## groES (Co-chaperonin GroES) in Clostridioides difficile

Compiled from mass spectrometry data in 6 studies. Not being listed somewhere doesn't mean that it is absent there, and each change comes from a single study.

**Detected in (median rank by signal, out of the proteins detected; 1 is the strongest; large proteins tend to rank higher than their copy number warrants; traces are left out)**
* cultured cells [#85 of 1600 (3 studies, 44 to 110)]
* cultured cells (Clostridioides difficile with Agathobacter rectalis) [#97 of 1700 (1 study)]
* spores [#700 of 1100 (1 study)]

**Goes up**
* co-culture with Bifidobacterium longum (separated by transwell membrane, 10 h) vs monoculture, in Clostridioides difficile ATCC 9689 cells grown in RCM medium in a transwell bottom chamber: 1.8× (n=4)

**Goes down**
* spores vs vegetative cells, in spores of Clostridioides difficile 630 vs vegetative cells of Clostridioides difficile 630 grown in culture: 3.7× (n=3)